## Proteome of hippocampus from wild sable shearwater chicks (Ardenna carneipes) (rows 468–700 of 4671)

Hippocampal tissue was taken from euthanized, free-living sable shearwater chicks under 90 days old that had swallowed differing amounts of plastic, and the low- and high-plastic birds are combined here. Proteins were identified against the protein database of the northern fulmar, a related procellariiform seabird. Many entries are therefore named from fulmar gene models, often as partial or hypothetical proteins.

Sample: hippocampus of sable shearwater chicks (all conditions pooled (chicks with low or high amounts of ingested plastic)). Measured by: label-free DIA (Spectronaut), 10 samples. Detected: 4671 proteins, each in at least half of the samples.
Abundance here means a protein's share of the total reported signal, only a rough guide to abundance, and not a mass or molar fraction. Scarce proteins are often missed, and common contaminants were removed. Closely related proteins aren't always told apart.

- Actin-related protein 2/3 complex subunit 3, partial (KFV97635.1) — 0.036%
- heterogeneous nuclear ribonucleoprotein A3, partial (XP_009575160.1) — 0.036%
- 60 kDa lysophospholipase, partial (XP_009570973.1) — 0.036%
- Microtubule-associated protein 1B, partial (KFV90022.1) — 0.036%
- solute carrier family 2, facilitated glucose transporter member 3 (XP_009586094.1) — 0.036%
- Core histone macro-H2A.2 (KFV89085.1) — 0.036%
- Protein FAM98A, partial (KFW01079.1) — 0.036%
- Carnitine O-acetyltransferase, partial (KFW11149.1) — 0.036%
- Serine/threonine-protein kinase DCLK1, partial (KFV93024.1) — 0.036%
- Hippocalcin-like 4 (KFW06645.1) — 0.036%
- Histone H3, partial (KFV96145.1) — 0.036%
- Cleavage and polyadenylation specificity factor subunit 6, partial (KFV92192.1) — 0.036%
- 40S ribosomal protein S11, partial (KFW05921.1) — 0.036%
- phosphatidylinositol transfer protein alpha isoform (XP_009581665.1) — 0.036%
- 40S ribosomal protein S24, partial (KFV92985.1) — 0.035%
- Serine/threonine-protein phosphatase PP1-beta catalytic subunit, partial (KFV98324.1) — 0.035%
- formin-like protein 2 (XP_009570334.1) — 0.035%
- myosin-10, partial (XP_009571269.1) — 0.035%
- serine/threonine-protein phosphatase 2B catalytic subunit alpha isoform-like isoform X2 (XP_009585715.1) — 0.035%
- Autophagy-related protein 2 B (KFW03905.1) — 0.035%
- disabled homolog 2-interacting protein-like, partial (XP_009571142.1) — 0.035%
- Actin-related protein 3, partial (KFW04826.1) — 0.035%
- LOW QUALITY PROTEIN: plexin-A1-like, partial (XP_009578781.1) — 0.035%
- Heat shock 70 kDa protein (KFV91697.1) — 0.035%
- heterogeneous nuclear ribonucleoprotein U (XP_009570932.1) — 0.035%
- catenin alpha-1-like, partial (XP_009581105.1) — 0.034%
- calcium-binding mitochondrial carrier protein Aralar1 (XP_009579552.1) — 0.034%
- Carbonic anhydrase 2, partial (KFW02083.1) — 0.034%
- inosine-5'-monophosphate dehydrogenase 2, partial (XP_009579495.1) — 0.034%
- disks large homolog 2-like, partial (XP_009582388.1) — 0.034%
- Voltage-dependent calcium channel subunit alpha-2/delta-1, partial (KFW04839.1) — 0.034%
- synaptotagmin-7, partial (XP_009579160.1) — 0.034%
- Guanine nucleotide-binding protein subunit beta-2-like 1, partial (KFW05064.1) — 0.034%
- N(G),N(G)-dimethylarginine dimethylaminohydrolase 1-like, partial (XP_009575984.1) — 0.034%
- 6-phosphofructokinase, liver type, partial (KFW06232.1) — 0.034%
- T-complex protein 1 subunit beta, partial (KFV92922.1) — 0.034%
- LOW QUALITY PROTEIN: cell surface glycoprotein MUC18-like, partial (XP_009571730.1) — 0.034%
- LOW QUALITY PROTEIN: protein diaphanous homolog 2-like, partial (XP_009580437.1) — 0.033%
- eukaryotic translation initiation factor 4B-like, partial (XP_009574059.1) — 0.033%
- Alpha-actinin-1, partial (KFW02488.1) — 0.033%
- Casein kinase II subunit alpha (KFW09181.1) — 0.033%
- Microsomal glutathione S-transferase 1, partial (KFV95571.1) — 0.033%
- calcium-dependent secretion activator 1, partial (XP_009576509.1) — 0.033%
- Adaptin ear-binding coat-associated protein 1, partial (KFV90550.1) — 0.033%
- 60S ribosomal protein L10a, partial (KFW11157.1) — 0.033%
- Sodium- and chloride-dependent GABA transporter 1 (KFW05139.1) — 0.033%
- neurocalcin-delta (XP_009570373.1) — 0.033%
- ubiquitin-conjugating enzyme E2 N, partial (XP_009577689.1) — 0.033%
- ATPase family AAA domain-containing protein 3, partial (KFW03330.1) — 0.033%
- cell division control protein 42 homolog isoform X2 (XP_009575980.1) — 0.033%
- peptidyl-prolyl cis-trans isomerase NIMA-interacting 1, partial (XP_009583290.1) — 0.033%
- dynamin-like 120 kDa protein, mitochondrial, partial (XP_009574461.1) — 0.033%
- visinin-like protein 1, partial (XP_009585560.1) — 0.032%
- 26S protease regulatory subunit 8 (XP_009574083.1) — 0.032%
- Ras-related protein Rab-12, partial (KFV94393.1) — 0.032%
- Splicing factor 3B subunit 3 (KFW00652.1) — 0.032%
- hypothetical protein N327_04852, partial (KFV94452.1) — 0.032%
- F-actin-capping protein subunit alpha-2, partial (KFV91059.1) — 0.032%
- bifunctional purine biosynthesis protein PURH, partial (XP_009584174.1) — 0.032%
- LOW QUALITY PROTEIN: 60S acidic ribosomal protein P0, partial (XP_009582133.1) — 0.032%
- Glutamate receptor ionotropic, NMDA 1, partial (KFW04688.1) — 0.032%
- Core histone macro-H2A.1 (KFW01684.1) — 0.032%
- Matrin-3, partial (KFV90558.1) — 0.032%
- 60S ribosomal protein L38, partial (KFV89613.1) — 0.032%
- Microtubule-actin cross-linking factor 1, partial (KFV99638.1) — 0.031%
- Ras-related protein Rab-14 (KFV94419.1) — 0.031%
- LOW QUALITY PROTEIN: inositol-3-phosphate synthase 1, partial (XP_009579567.1) — 0.031%
- asparagine--tRNA ligase, cytoplasmic, partial (XP_009576042.1) — 0.031%
- moesin (XP_009574314.1) — 0.031%
- Heterogeneous nuclear ribonucleoprotein D0, partial (KFV95245.1) — 0.031%
- LOW QUALITY PROTEIN: mitochondrial chaperone BCS1 (XP_009581634.1) — 0.031%
- spore wall protein 2-like (XP_009578320.1) — 0.031%
- 40S ribosomal protein S23, partial (KFV95374.1) — 0.031%
- ADP-ribosylation factor-like 8A, partial (KFW12263.1) — 0.031%
- 60S ribosomal protein L9, partial (KFW12102.1) — 0.031%
- 40S ribosomal protein S5, partial (KFW07955.1) — 0.031%
- active breakpoint cluster region-related protein-like, partial (XP_009572752.1) — 0.031%
- Proteasome subunit alpha type-4, partial (KFV93790.1) — 0.031%
- Rho GDP-dissociation inhibitor 2, partial (KFV93015.1) — 0.031%
- myc box-dependent-interacting protein 1 (XP_009575498.1) — 0.031%
- cAMP-dependent protein kinase type II-beta regulatory subunit, partial (KFV99636.1) — 0.031%
- Proteasome subunit alpha type-6, partial (KFW08157.1) — 0.031%
- glycerol-3-phosphate dehydrogenase, mitochondrial-like, partial (XP_009576851.1) — 0.031%
- LOW QUALITY PROTEIN: fatty acid-binding protein, epidermal-like, partial (XP_009572342.1) — 0.031%
- kinesin-like protein KIF21A, partial (XP_009575937.1) — 0.031%
- LOW QUALITY PROTEIN: alcohol dehydrogenase (XP_009583229.1) — 0.031%
- methionine--tRNA ligase, cytoplasmic, partial (XP_009577199.1) — 0.031%
- 60S ribosomal protein L3, partial (KFW06279.1) — 0.031%
- Eukaryotic translation initiation factor 2 subunit 1 (KFV98578.1) — 0.03%
- Phosphoglucomutase-1, partial (KFW03245.1) — 0.03%
- TATA-binding protein-associated factor 2N, partial (KFV93094.1) — 0.03%
- Malignant T-cell-amplified sequence 1, partial (KFV92071.1) — 0.03%
- fatty acid synthase (XP_009573450.1) — 0.03%
- dmX-like protein 2 isoform X1 (XP_009582955.1) — 0.03%
- NADH dehydrogenase (KFW07650.1) — 0.03%
- stathmin (XP_009584289.1) — 0.03%
- hypothetical protein N327_07902, partial (KFW01955.1) — 0.03%
- AP-3 complex subunit delta-1 (XP_009576077.1) — 0.03%
- Gap junction alpha-1 protein (KFW12221.1) — 0.03%
- microtubule-associated protein 4-like, partial (XP_009572176.1) — 0.03%
- 60S ribosomal protein L5, partial (KFV94257.1) — 0.03%
- Vacuolar protein sorting-associated protein 35, partial (KFV93076.1) — 0.03%
- Long-chain fatty acid transport protein 1, partial (KFW06706.1) — 0.03%
- neural cell adhesion molecule 2-like, partial (XP_009576084.1) — 0.03%
- 28 kDa heat- and acid-stable phosphoprotein, partial (KFW01455.1) — 0.03%
- disks large homolog 1, partial (XP_009575037.1) — 0.03%
- guanine nucleotide-binding protein G(I)/G(S)/G(O) subunit gamma-7 (XP_009586253.1) — 0.03%
- glutamate receptor 2 (XP_009572981.1) — 0.03%
- lon protease homolog, mitochondrial (XP_009573329.1) — 0.029%
- AMSH-like protease (XP_009574626.1) — 0.029%
- NADH dehydrogenase (KFV91303.1) — 0.029%
- V-type proton ATPase subunit d 1 (XP_009571115.1) — 0.029%
- 40S ribosomal protein S20, partial (KFV90474.1) — 0.029%
- hypothetical protein N327_13895, partial (KFV89026.1) — 0.029%
- electrogenic sodium bicarbonate cotransporter 1 (XP_009584709.1) — 0.029%
- 26S protease regulatory subunit 7, partial (KFW00190.1) — 0.029%
- Copine-3, partial (KFV96356.1) — 0.029%
- PH and SEC7 domain-containing protein 3, partial (KFW00001.1) — 0.029%
- GTPase HRas, partial (KFW10901.1) — 0.029%
- hypothetical protein N327_09184, partial (KFV89590.1) — 0.029%
- protein-tyrosine kinase 2-beta-like, partial (XP_009570557.1) — 0.029%
- Golgi-associated plant pathogenesis-related protein 1, partial (KFV92381.1) — 0.028%
- hypoxanthine-guanine phosphoribosyltransferase, partial (XP_009583540.1) — 0.028%
- band 4.1-like protein 1, partial (XP_009584380.1) — 0.028%
- calcium/calmodulin-dependent protein kinase type IV-like, partial (XP_009584277.1) — 0.028%
- CAP-Gly domain-containing linker protein 2, partial (KFW02758.1) — 0.028%
- Metabotropic glutamate receptor 2, partial (KFV89052.1) — 0.028%
- cytochrome c oxidase subunit 6A1, mitochondrial, partial (XP_009576690.1) — 0.028%
- Glyoxalase domain-containing protein 4, partial (KFV94352.1) — 0.028%
- LIM and SH3 domain protein 1, partial (XP_009571221.1) — 0.028%
- protein kinase C epsilon type (XP_009574845.1) — 0.028%
- synaptic vesicle membrane protein VAT-1 homolog-like (XP_009571458.1) — 0.028%
- protein 4.1-like (XP_009580769.1) — 0.028%
- thioredoxin-dependent peroxide reductase, mitochondrial, partial (XP_009573394.1) — 0.028%
- ubiquitin carboxyl-terminal hydrolase 5 isoform X2 (XP_009573240.1) — 0.028%
- Metabotropic glutamate receptor 3, partial (KFW04258.1) — 0.027%
- LOW QUALITY PROTEIN: atlastin-1, partial (XP_009572680.1) — 0.027%
- Cullin-associated NEDD8-dissociated protein 1, partial (KFV98371.1) — 0.027%
- 26S protease regulatory subunit 10B, partial (KFW09622.1) — 0.027%
- 60S ribosomal protein L15, partial (KFV91255.1) — 0.027%
- NADH dehydrogenase (KFV89414.1) — 0.027%
- heterogeneous nuclear ribonucleoprotein R isoform X2 (XP_009574104.1) — 0.027%
- Arf-GAP with dual PH domain-containing protein 2, partial (KFV91643.1) — 0.027%
- gamma-aminobutyric acid receptor subunit beta-2, partial (XP_009573446.1) — 0.027%
- Cytoplasmic aconitate hydratase (KFV96892.1) — 0.027%
- hypothetical protein N327_08297, partial (KFV93383.1) — 0.027%
- Aspartate--tRNA ligase, cytoplasmic, partial (KFV92225.1) — 0.027%
- Actin-related protein 2/3 complex subunit 5, partial (KFV98957.1) — 0.027%
- unconventional myosin-Va-like, partial (XP_009574693.1) — 0.027%
- proline synthase co-transcribed bacterial homolog protein, partial (XP_009579992.1) — 0.027%
- band 4.1-like protein 3, partial (XP_009580467.1) — 0.027%
- non-specific lipid-transfer protein-like isoform X1 (XP_009579653.1) — 0.026%
- M-phase phosphoprotein 8, partial (KFW06988.1) — 0.026%
- thimet oligopeptidase, partial (XP_009586206.1) — 0.026%
- Protein lin-7 C, partial (KFV94582.1) — 0.026%
- neurexin-1, partial (XP_009576108.1) — 0.026%
- UTP--glucose-1-phosphate uridylyltransferase (XP_009575726.1) — 0.026%
- WD repeat-containing protein 7 (KFV99547.1) — 0.026%
- Cell cycle exit and neuronal differentiation protein 1 (KFV98492.1) — 0.026%
- Carbonyl reductase (KFV92457.1) — 0.026%
- Plexin-A1, partial (KFW00115.1) — 0.026%
- Tryptophan--tRNA ligase, cytoplasmic (KFW03327.1) — 0.026%
- DnaJ subfamily A member 2, partial (KFV98944.1) — 0.026%
- catenin alpha-2, partial (XP_009578457.1) — 0.026%
- Serine/arginine-rich splicing factor 5, partial (KFV90399.1) — 0.026%
- Serine/threonine-protein kinase DCLK2, partial (KFW03791.1) — 0.026%
- Switch-associated protein 70, partial (KFW07803.1) — 0.026%
- ras-related protein Rab-4A (XP_009577860.1) — 0.026%
- Obg-like ATPase 1, partial (KFW10028.1) — 0.026%
- YTH domain family protein 3, partial (KFW03417.1) — 0.026%
- Heat shock 70 kDa protein 4, partial (KFV89956.1) — 0.026%
- cadherin-13-like (XP_009571621.1) — 0.026%
- Heterogeneous nuclear ribonucleoprotein A/B, partial (KFV99839.1) — 0.026%
- glutamate receptor 2-like, partial (XP_009573331.1) — 0.026%
- LOW QUALITY PROTEIN: armadillo repeat protein deleted in velo-cardio-facial syndrome, partial (XP_009585441.1) — 0.026%
- Protein phosphatase methylesterase 1, partial (KFW06464.1) — 0.025%
- IQ motif and SEC7 domain-containing protein 1-like, partial (XP_009571333.1) — 0.025%
- Syntaxin-7, partial (KFW09929.1) — 0.025%
- hypothetical protein N327_04837, partial (KFV90742.1) — 0.025%
- hypothetical protein N327_07611, partial (KFW01931.1) — 0.025%
- SRC kinase signaling inhibitor 1, partial (XP_009575064.1) — 0.025%
- copine-8, partial (XP_009576016.1) — 0.025%
- regulating synaptic membrane exocytosis protein 1-like, partial (XP_009582769.1) — 0.025%
- ATP-citrate synthase isoform X2 (XP_009581098.1) — 0.025%
- Glutamate decarboxylase 2, partial (KFV97041.1) — 0.025%
- serine protease HTRA2, mitochondrial-like (XP_009576987.1) — 0.025%
- Cadherin-13, partial (KFW08476.1) — 0.025%
- spectrin alpha chain, non-erythrocytic 1 isoform X1 (XP_009578888.1) — 0.025%
- kinesin heavy chain isoform 5C-like, partial (XP_009578334.1) — 0.025%
- hypothetical protein N327_00393, partial (KFV90254.1) — 0.025%
- aminoacyl tRNA synthase complex-interacting multifunctional protein 1 (XP_009577552.1) — 0.025%
- cleft lip and palate transmembrane protein 1, partial (XP_009570440.1) — 0.025%
- glial fibrillary acidic protein, partial (XP_009581142.1) — 0.025%
- interleukin enhancer-binding factor 3 (XP_009578228.1) — 0.025%
- carboxypeptidase D (XP_009579782.1) — 0.024%
- Eukaryotic translation initiation factor 3 subunit A, partial (KFW01382.1) — 0.024%
- Guanine nucleotide-binding protein G(I)/G(S)/G(O) subunit gamma-2 (KFW02215.1) — 0.024%
- 28S ribosomal protein S15, mitochondrial, partial (XP_009570871.1) — 0.024%
- hepatoma-derived growth factor-related protein 3, partial (XP_009572306.1) — 0.024%
- 60S ribosomal protein L35a, partial (XP_009578372.1) — 0.024%
- Heterogeneous nuclear ribonucleoprotein M, partial (KFV93154.1) — 0.024%
- Eukaryotic translation initiation factor 2A, partial (KFV95504.1) — 0.024%
- ras-related protein Rap-2a, partial (XP_009583486.1) — 0.024%
- ELKS/Rab6-interacting/CAST family member 1, partial (XP_009576403.1) — 0.024%
- LOW QUALITY PROTEIN: AP2-associated protein kinase 1 {ECO:0000303 (XP_009583225.1) — 0.024%
- regulator of G-protein signaling 6, partial (XP_009574932.1) — 0.024%
- Protein transport protein Sec23A (KFW05892.1) — 0.024%
- kinesin heavy chain isoform 5C, partial (XP_009576193.1) — 0.024%
- AFG3-like 2, partial (KFV94066.1) — 0.024%
- CLIP-associating protein 2, partial (XP_009581119.1) — 0.024%
- Serine/threonine-protein phosphatase 2A activator, partial (KFV89830.1) — 0.024%
- inositol 1,4,5-trisphosphate receptor type 1, partial (XP_009576826.1) — 0.024%
- Heterochromatin protein 1-binding protein 3 (KFW06823.1) — 0.024%
- AMP deaminase 2, partial (XP_009586262.1) — 0.024%
- sorting and assembly machinery component 50 homolog (XP_009573123.1) — 0.024%
- propionyl-CoA carboxylase beta chain, mitochondrial, partial (XP_009578812.1) — 0.024%
- Serine/arginine-rich splicing factor 7, partial (KFV92528.1) — 0.024%
- succinyl-CoA ligase subunit alpha, mitochondrial, partial (XP_009574047.1) — 0.024%
- LOW QUALITY PROTEIN: constitutive coactivator of PPAR-gamma-like protein 1, partial (XP_009584268.1) — 0.024%
- Biliverdin reductase A, partial (KFW06070.1) — 0.024%
- Glycerophosphodiester phosphodiesterase domain-containing protein 1, partial (KFW02726.1) — 0.024%
- catenin alpha-2, partial (XP_009586059.1) — 0.024%
- Hydroxysteroid dehydrogenase-like 1, partial (KFV92448.1) — 0.023%
- talin-2-like, partial (XP_009586305.1) — 0.023%
- Histidine--tRNA ligase, cytoplasmic, partial (KFW07600.1) — 0.023%
- hypothetical protein N327_11430, partial (KFV95500.1) — 0.023%
- LOW QUALITY PROTEIN: sodium channel protein type 2 subunit alpha-like, partial (XP_009580171.1) — 0.023%
- Septin-9, partial (KFV97228.1) — 0.023%
- LOW QUALITY PROTEIN: hypoxia up-regulated protein 1, partial (XP_009582961.1) — 0.023%
- Transaldolase, partial (KFW11907.1) — 0.023%
- Proteasome subunit beta type-1, partial (KFW10180.1) — 0.023%
- Pyridoxal kinase, partial (KFV92508.1) — 0.023%
- spectrin beta chain, erythrocytic-like, partial (XP_009585356.1) — 0.023%